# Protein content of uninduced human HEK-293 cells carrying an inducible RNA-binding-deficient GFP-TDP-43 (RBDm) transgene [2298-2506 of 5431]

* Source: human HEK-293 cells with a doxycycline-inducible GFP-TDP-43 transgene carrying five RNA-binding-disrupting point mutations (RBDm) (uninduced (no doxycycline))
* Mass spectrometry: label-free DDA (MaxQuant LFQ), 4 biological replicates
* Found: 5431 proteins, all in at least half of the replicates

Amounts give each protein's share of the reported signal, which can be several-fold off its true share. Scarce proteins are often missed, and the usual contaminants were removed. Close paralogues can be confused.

* NIP7; 41 ppm
* BUD31; 41 ppm
* GPATCH8; 41 ppm
* ARPC4; 41 ppm
* ATP6AP1; 41 ppm
* MCAT; 40 ppm
* DEGS1; 40 ppm
* MAP2K3; 40 ppm
* GABARAPL2; 40 ppm
* POGLUT3; 40 ppm
* COPS8; 40 ppm
* DYNLL2; 40 ppm
* STX18; 40 ppm
* GOLGA4; 40 ppm
* TBRG4; 40 ppm
* CDK4; 40 ppm
* TFCP2; 40 ppm
* MRPL9; 40 ppm
* MRPL54; 40 ppm
* SRPK2; 40 ppm
* PPP3CA; 40 ppm
* RSRC2; 40 ppm
* GINS2; 40 ppm
* DHCR24; 40 ppm
* NDUFS7; 40 ppm
* STXBP3; 40 ppm
* CAMK2D; 40 ppm
* EIF2AK4; 40 ppm
* ARL6IP4; 40 ppm
* ARFIP1; 40 ppm
* OSGEP; 39 ppm
* NGDN; 39 ppm
* SPR; 39 ppm
* ERAL1; 39 ppm
* BNIP1; 39 ppm
* PREB; 39 ppm
* FAM114A2; 39 ppm
* FERMT2; 39 ppm
* NDC1; 39 ppm
* SCAMP2; 39 ppm
* CAPN1; 39 ppm
* NUDCD3; 39 ppm
* NUDT9; 39 ppm
* DNAJC10; 39 ppm
* ACAA1; 39 ppm
* USP24; 39 ppm
* RBMS1; 39 ppm
* SNX9; 39 ppm
* AMPD2; 39 ppm
* SMN1; 39 ppm
* PCDH7; 39 ppm
* CD63; 39 ppm, seen in 3 of 4
* PTK7; 39 ppm
* MRPS16; 39 ppm
* PHF8; 39 ppm
* TMEM205; 39 ppm
* NOL7; 39 ppm
* FDXR; 39 ppm
* TBL1XR1; 39 ppm
* PPP4R3A; 39 ppm
* RABEP1; 39 ppm
* WDR74; 39 ppm
* DHX16; 39 ppm
* EXOC4; 39 ppm
* SNRPE; 39 ppm
* ILVBL; 39 ppm
* ASRGL1; 39 ppm
* TIMMDC1; 39 ppm
* ANKRD35; 39 ppm, seen in 3 of 4
* IPO8; 39 ppm
* ABCB10; 38 ppm
* POLR3F; 38 ppm
* PNPO; 38 ppm
* TOE1; 38 ppm
* SMARCB1; 38 ppm
* NEK9; 38 ppm
* TOX4; 38 ppm
* TRAFD1; 38 ppm
* SCYL1; 38 ppm
* SLC25A11; 38 ppm
* POLR1D; 38 ppm
* TMF1; 38 ppm
* PRPF38A; 38 ppm
* THOC7; 38 ppm
* SDE2; 38 ppm
* WBP2; 38 ppm
* EXOC7; 38 ppm
* RAB6A; 38 ppm
* NPC2; 38 ppm
* NDUFB9; 38 ppm
* FADS2; 38 ppm
* ARHGEF1; 38 ppm
* GEMIN2; 38 ppm
* MAVS; 38 ppm
* TMCO1; 38 ppm
* SCARB2; 38 ppm
* THYN1; 38 ppm
* ATAD2; 38 ppm
* NCDN; 38 ppm
* C5orf22; 38 ppm
* QSOX2; 37 ppm
* UTP6; 37 ppm
* SLC25A10; 37 ppm
* PGP; 37 ppm
* BID; 37 ppm
* PRRC1; 37 ppm
* GRAMD1A; 37 ppm
* UBE3A; 37 ppm
* URB1; 37 ppm
* DDX41; 37 ppm
* KIF2C; 37 ppm
* NDUFB8; 37 ppm
* ZBTB10; 37 ppm
* COPS7A; 37 ppm
* MRPL3; 37 ppm
* AUP1; 37 ppm
* KNOP1; 37 ppm
* MPP1; 37 ppm
* AAMDC; 37 ppm
* CHD8; 37 ppm
* UBR2; 37 ppm
* RMDN1; 37 ppm
* CEP55; 37 ppm
* SFXN4; 37 ppm
* RAB1B; 37 ppm, seen in 3 of 4
* MLH1; 37 ppm
* GTF3C3; 37 ppm
* DCUN1D1; 37 ppm
* CD47; 37 ppm
* TMTC3; 37 ppm
* CCDC12; 37 ppm
* TIMELESS; 37 ppm
* CPSF1; 37 ppm
* WDR26; 37 ppm
* RABL6; 36 ppm
* DIP2B; 36 ppm
* OXSR1; 36 ppm
* NUP85; 36 ppm
* KNTC1; 36 ppm
* EIF2B4; 36 ppm
* PLOD3; 36 ppm
* NT5C3A; 36 ppm
* DCP1A; 36 ppm
* ZC3H13; 36 ppm
* BRCC3; 36 ppm
* ANKRD17; 36 ppm
* DNAJB12; 36 ppm
* PCYT1A; 36 ppm
* APPL1; 36 ppm
* CERS2; 36 ppm
* BRAT1; 36 ppm
* MAN2B1; 36 ppm
* ARHGAP17; 36 ppm
* LZIC; 36 ppm
* MRPL44; 36 ppm
* ZNF512; 36 ppm
* PRKAR1A; 36 ppm
* ARID4B; 36 ppm
* CMAS; 36 ppm
* AP2A2; 36 ppm
* AARSD1; 36 ppm
* ECE1; 36 ppm
* HERC2; 36 ppm
* IFT27; 36 ppm
* CPAP; 36 ppm, seen in 3 of 4
* NPC1; 36 ppm
* RCOR1; 36 ppm
* AP1G1; 36 ppm
* SAP30BP; 35 ppm
* ASAH1; 35 ppm
* PDCL3; 35 ppm
* METTL3; 35 ppm
* SLC6A15; 35 ppm
* FOCAD; 35 ppm
* ARPC5L; 35 ppm
* SARM1; 35 ppm
* TRIP6; 35 ppm
* SEC24A; 35 ppm
* TP53RK; 35 ppm
* PIP4K2C; 35 ppm
* ARHGEF7; 35 ppm
* PHF3; 35 ppm
* CMBL; 35 ppm
* NEMF; 35 ppm
* ERC1; 35 ppm
* TWF2; 35 ppm
* ITPR3; 35 ppm
* MRPL1; 35 ppm
* PICALM; 35 ppm
* NOL11; 35 ppm
* GTF3C2; 35 ppm
* UTP25; 35 ppm
* KCTD15; 35 ppm
* KPNA1; 35 ppm
* FOXK1; 35 ppm
* NCBP3; 35 ppm
* MIA2; 35 ppm
* SNRPN/SNRPB; 35 ppm
* DYNC1LI2; 35 ppm
* POLD2; 34 ppm
* ERGIC1; 34 ppm
* PTGFRN; 34 ppm
* RGS10; 34 ppm
* FAR1; 34 ppm
* IKBKG; 34 ppm
* SCYL2; 34 ppm
* PPP4R2; 34 ppm
* ZMYM3; 34 ppm
* USP36; 34 ppm